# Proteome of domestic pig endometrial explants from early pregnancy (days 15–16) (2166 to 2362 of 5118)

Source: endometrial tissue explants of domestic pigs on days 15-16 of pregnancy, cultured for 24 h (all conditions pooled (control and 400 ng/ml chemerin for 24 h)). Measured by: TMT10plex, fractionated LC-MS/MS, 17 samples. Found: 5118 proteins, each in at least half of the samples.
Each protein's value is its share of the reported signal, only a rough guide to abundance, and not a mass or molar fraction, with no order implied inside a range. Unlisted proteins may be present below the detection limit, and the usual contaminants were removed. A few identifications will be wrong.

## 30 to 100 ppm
ABCC4 (ATP-binding cassette sub-family C member 7); ABHD16A (Alpha/beta hydrolase domain-containing protein 16A); ABI1 (Uncharacterized protein); ACACA (Acetyl-CoA carboxylase 1); ACSF3 (Uncharacterized protein); ACSL3 (AMP-binding domain-containing protein); ACSS1 (Acetyl-coenzyme A synthetase); ADA (Adenosine aminohydrolase); ADIPOQ (Adiponectin); AGO2 (Protein argonaute-2); AK1 (Adenylate kinase isoenzyme 1); AKAP8L (Uncharacterized protein); ALYREF (RRM domain-containing protein).
APOA4 (Apolipoprotein A-IV); ARFGAP2 (Arf-GAP domain-containing protein); ARHGEF12 (Uncharacterized protein); ARRB1 (Arrestin_C domain-containing protein); ASH2L (B30.2/SPRY domain-containing protein); ATP6V1C1 (V-type proton ATPase subunit C); BAG1 (Ubiquitin-like domain-containing protein); BAK1 (Bcl-2 homologous antagonist/killer); BBS4 (RBR-type E3 ubiquitin transferase); BRD4 (Uncharacterized protein); BRK1 (Uncharacterized protein); BST1 (ADP-ribosyl cyclase/cyclic ADP-ribose hydrolase); BUD31 (Protein BUD31 homolog).
BZW2 (W2 domain-containing protein); CAMK1D (Protein kinase domain-containing protein); CBR2 (Carbonyl reductase [NADPH] 2); CD38 (2-phospho-ADP-ribosyl cyclase); CDH11 (Cadherin-11 isoform X1); CELSR1 (Uncharacterized protein); CEP192 (Uncharacterized protein); CFDP1 (Craniofacial development protein 1); CHD2 (DNA helicase); CHERP (Uncharacterized protein); CHMP5 (Uncharacterized protein); CLPTM1 (Uncharacterized protein); CLUH (Clustered mitochondria protein homolog).
COASY (Bifunctional coenzyme A synthase); COG4 (Component of oligomeric Golgi complex 4); COL15A1 (Uncharacterized protein); COPS3 (COP9 signalosome complex subunit 3); COQ9 (Ubiquinone biosynthesis protein); COX6A1 (Cytochrome c oxidase subunit); COX6C (Cytochrome c oxidase subunit 6C); CPSF2 (Cleavage and polyadenylation specificity factor subunit 2); CRNKL1 (Uncharacterized protein); CSNK2B (Casein kinase II subunit beta); CTSL (Procathepsin L); CUL4A (CULLIN_2 domain-containing protein); DDX39A (RNA helicase).
DHODH (Dihydroorotate dehydrogenase (quinone), mitochondrial); DIP2B (DMAP_binding domain-containing protein); DLGAP4 (Disks large-associated protein 4 isoform b); DNAJC7 (Uncharacterized protein); DNM1 (Dynamin GTPase); DOP1B (Dopey_N domain-containing protein); ECE1 (Endothelin-converting enzyme 1); EIF3M (Eukaryotic translation initiation factor 3 subunit M); ELOC (Elongin-C); ENPP1 (Uncharacterized protein); ENSA (Alpha-endosulfine); EPN2 (ENTH domain-containing protein); EPS8L2 (SH3 domain-containing protein).
EXOC7 (Exocyst complex component 7); F1RN91 (Myosin_tail_1 domain-containing protein); FABP3 (Fatty acid-binding protein, heart); FABP4 (Fatty acid-binding protein, adipocyte); FBN2 (Uncharacterized protein); FMNL1 (Uncharacterized protein); FNTA (Uncharacterized protein); FOSB (BZIP domain-containing protein); GCSH (Glycine cleavage system H protein); GHITM (Growth hormone-inducible transmembrane protein); GLRX (Glutaredoxin-1); GNAI3 (Uncharacterized protein); GPR108 (Uncharacterized protein).
GTF2F1 (Transcription initiation factor IIF subunit alpha); GYS1 (Glycogen [starch] synthase); H1-4 (H1.4 linker histone, cluster member); HIBCH (3-hydroxyisobutyryl-CoA hydrolase, mitochondrial); HMBS (Hydroxymethylbilane synthase); HMGA1 (High mobility group AT-hook protein 1); HPRT1 (Hypoxanthine-guanine phosphoribosyltransferase); HS1BP3 (PX domain-containing protein); HSPA13 (Heat shock 70 kDa protein 13); HSPA14 (Uncharacterized protein); IDH3G (Isocitrate dehydrogenase); IFI44L (TLDc domain-containing protein); IK (Uncharacterized protein).
ILKAP (PPM-type phosphatase domain-containing protein); IMPA1 (Inositol monophosphatase 1); INF2 (Uncharacterized protein); INMT (Indolethylamine N-methyltransferase isoform 1); ITIH2 (Inter-alpha-trypsin inhibitor heavy chain H2); KPNA6 (Importin subunit alpha); LAS1L (Uncharacterized protein); LIN7C (Protein lin-7 homolog); LOC100154081 (Protein NipSnap homolog 3A isoform 1); LOC100623656 (Sulfotransferase); LOC106504547 (SERPIN domain-containing protein); LOC110255172 (Bile acid-CoA:amino acid N-acyltransferase); LSM7 (Sm domain-containing protein).
MAD1L1 (Uncharacterized protein); MAN1A1 (Mannosyl-oligosaccharide 1,2-alpha-mannosidase IA); MAP4K4 (Uncharacterized protein); MGAM (Maltase-glucoamylase, intestinal); MRI1 (Methylthioribose-1-phosphate isomerase); MRPS22 (Uncharacterized protein); MT-ATP8 (ATP synthase F(0) complex subunit 8); MTCH1 (Uncharacterized protein); MTR (Methionine synthase); NAGK (GlcNAc kinase); NANS (LRRcap domain-containing protein); NDUFS2 (Complex I-49kD); NDUFS4 (NADH dehydrogenase [ubiquinone] iron-sulfur protein 4, mitochondrial).
NEDD4L (HECT-type E3 ubiquitin transferase); NME3 (Nucleoside diphosphate kinase); NMT1 (Glycylpeptide N-tetradecanoyltransferase); NTAQ1 (Protein N-terminal glutamine amidohydrolase); NUP153 (Uncharacterized protein); OPLAH (Uncharacterized protein); P15983 (SLA class II histocompatibility antigen, DQ haplotype D beta chain); PACSIN3 (Uncharacterized protein); PCBD1 (4a-hydroxytetrahydrobiopterin dehydratase); PELP1 (Modulator of non-genomic activity of estrogen receptor); PEX14 (Peroxin-14); PFN2 (Profilin); PHKB (Phosphorylase b kinase regulatory subunit).
PIGR (Polymeric immunoglobulin receptor); PKP3 (Uncharacterized protein); PLAT (Tissue-type plasminogen activator); PLGRKT (Uncharacterized protein); PLIN2 (Perilipin-2); PLVAP (Uncharacterized protein); PMPCA (Alpha-MPP); PON2 (Uncharacterized protein); PPIL2 (Uncharacterized protein); PPIL3 (Peptidyl-prolyl cis-trans isomerase); PPM1B (Protein-serine/threonine phosphatase); PPM1H (Protein phosphatase 1H); PPP1R21 (Coiled-coil domain-containing protein 128).
PPP1R8 (FHA domain-containing protein); PPP4R3A (SMK-1 domain-containing protein); PREB (Uncharacterized protein); PRKAB1 (5'-AMP-activated protein kinase subunit beta-1); PTGR1 (Prostaglandin reductase 1); PTRH2 (Aminoacyl-tRNA hydrolase); PYCR3 (Pyrroline-5-carboxylate reductase); RAB3D (Uncharacterized protein); RAD23B (UV excision repair protein RAD23); RBBP9 (Putative hydrolase RBBP9); RBM22 (Pre-mRNA-splicing factor RBM22); RPL11 (Large ribosomal subunit protein uL5); RPL27 (Large ribosomal subunit protein eL27).
RPL36A (Large ribosomal subunit protein eL42); RPL8 (60S ribosomal protein L8); SETD3 (Protein-histidine N-methyltransferase); SFXN3 (Sidoreflexin); SH3GLB2 (Uncharacterized protein); SHMT1 (Serine hydroxymethyltransferase); SLC33A1 (Acetyl-coenzyme A transporter 1); SLC35B2 (Uncharacterized protein); SLC38A10 (Aa_trans domain-containing protein); SMTN (Calponin-homology (CH) domain-containing protein); SNAP29 (t-SNARE coiled-coil homology domain-containing protein); SNU13 (Ribonucloprotein); SNX30 (Sorting nexin-30).
STX7 (t-SNARE coiled-coil homology domain-containing protein); SURF4 (Surfeit locus protein 4); TBL1X (F-box-like/WD repeat-containing protein TBL1X isoform a); THOC2 (THO complex subunit 2); TOM1L2 (Uncharacterized protein); TOMM22 (Mitochondrial import receptor subunit TOM22 homolog); TPCN2 (Uncharacterized protein); TRIR (Telomerase RNA component interacting RNase isoform 1); TSC1 (Uncharacterized protein); TSC22D2 (Uncharacterized protein); TSPAN15 (Tetraspanin); TUBG1 (Tubulin gamma chain); TXNDC12 (Thioredoxin domain-containing protein 12).
UBA3 (NEDD8-activating enzyme E1 catalytic subunit); UBE2I (UBC core domain-containing protein); UBE2J1 (Ubiquitin-conjugating enzyme E2 J1); UCHL1 (Ubiquitin carboxyl-terminal hydrolase isozyme L1); UGT1A6 (UDP-glucuronosyltransferase); UQCRQ (Complex III subunit 8); USP10 (Ubiquitin carboxyl-terminal hydrolase); USP39 (Uncharacterized protein); VPS13A (Uncharacterized protein); VPS33B (Uncharacterized protein); XPO7 (Exportin-7 isoform X1); YBX3 (CSD_1 domain-containing protein); YKT6 (Uncharacterized protein).
ZNF207 (Uncharacterized protein); ZW10 (Uncharacterized protein).